DDB1, DNA damage-binding protein 1 in Gallus gallus

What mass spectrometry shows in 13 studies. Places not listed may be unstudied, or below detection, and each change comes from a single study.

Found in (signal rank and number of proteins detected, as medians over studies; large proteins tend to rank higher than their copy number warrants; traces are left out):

- bursa of Fabricius (Gallus gallus with Reticuloendotheliosis virus) | rank 160 of 5600 (1 study)
- midbrain | rank 480 of 5800 (1 study)
- DT40 cells | rank 530 of 5100 (2 studies, 370 to 700)
- embryonic fibroblasts | rank 460 of 2300 (1 study)
- chondrogenic micromass culture | rank 760 of 5900 (1 study)
- brain | rank 980 of 6300 (1 study)
- egg tooth | rank 460 of 1400 (1 study)
- breast muscle | rank 440 of 1300 (1 study)
- DF-1 cells | rank 710 of 2800 (1 study)
- DF-1 cells (Gallus gallus with Infectious bursal disease virus) | rank 790 of 2900 (1 study)
- liver | rank 1100 of 5300 (1 study)
- upper beak epithelium | rank 880 of 1500 (1 study)

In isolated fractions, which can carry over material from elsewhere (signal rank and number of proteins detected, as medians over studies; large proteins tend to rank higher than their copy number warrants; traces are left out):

- cultured cells, chromosome scaffold | rank 28 of 200 (2 studies, 25 to 31)
- DT40 cells, chromatin | rank 240 of 4200 (1 study)